# CD34+ leukemic cells from human AML with versus without the AML1-ETO fusion

CD34-positive cells were sorted from bone marrow of patients with t(8;21) acute myeloid leukemia, which expresses the AML1-ETO fusion, and from patients with acute myeloid leukemia lacking the fusion. AML1-ETO joins the DNA-binding part of the RUNX1 transcription factor to ETO and largely represses myeloid differentiation genes. The comparison group is a mixture of other leukemia subtypes, so differences partly reflect what those subtypes have in common.

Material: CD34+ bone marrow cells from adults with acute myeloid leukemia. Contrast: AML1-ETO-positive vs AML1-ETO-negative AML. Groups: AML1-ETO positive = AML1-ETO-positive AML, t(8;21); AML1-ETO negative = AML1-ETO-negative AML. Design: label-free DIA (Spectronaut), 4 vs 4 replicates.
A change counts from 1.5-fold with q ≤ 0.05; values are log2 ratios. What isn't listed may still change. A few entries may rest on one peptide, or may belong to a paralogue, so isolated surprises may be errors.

Of 3471 proteins tested, 5 were higher and 13 lower in “AML1-ETO positive” than in “AML1-ETO negative”.

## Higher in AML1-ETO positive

| gene | name | log2 ratio |
| --- | --- | --- |
| ISG20 | Interferon-stimulated gene 20 kDa protein | +3.9 |
| SERPINB9 | Serpin B9 | +3.9 |
| PTGS1 | Prostaglandin G/H synthase 1 | +2.1 |
| HSPB1 | Heat shock protein beta-1 | +1.3 |
| SLC25A24 | Mitochondrial adenyl nucleotide antiporter SLC25A24 | +1.3 |

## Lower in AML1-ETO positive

| symbol | protein name | log2 ratio |
| --- | --- | --- |
| RPS6KA1 | Ribosomal protein S6 kinase alpha-1 | -3.3 |
| AIF1 | Allograft inflammatory factor 1 | -3.2 |
| CAPG | Macrophage-capping protein | -3.2 |
| ITGB2 | Integrin beta-2 | -2.7 |
| MZB1 | Marginal zone B- and B1-cell-specific protein | -2.5 |
| LCP1 | Plastin-2 | -2.4 |
| SFXN3 | Sideroflexin-3 | -2.0 |
| PRCP | Lysosomal Pro-X carboxypeptidase | -2.0 |
| SYTL1 | Synaptotagmin-like protein 1 | -1.9 |
| CHP1 | Calcineurin B homologous protein 1 | -1.9 |
| PPP3CB | Serine/threonine-protein phosphatase 2B catalytic subunit beta isoform | -1.9 |

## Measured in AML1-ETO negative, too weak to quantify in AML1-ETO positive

| gene name | description | replicates detected |
| --- | --- | --- |
| LAT2 | Linker for activation of T-cells family member 2 | 4/4 |
| BASP1 | Brain acid soluble protein 1 | 4/4 |

Several proteins lower in the t(8;21) cells, such as AIF1 and CAPG, which are typical of monocytic cells, and the leukocyte proteins ITGB2 and LCP1, may reflect monocytic features in some of the fusion-negative leukemias. The interferon-induced exonuclease ISG20 and the granzyme B inhibitor SERPINB9 are among the few proteins higher with the fusion. The four replicates per group are technical repeats, apparently of pooled patient material, not separate patients. Because the fusion-negative group mixes genetic subtypes, the list describes this particular set of leukemias more than a general signature.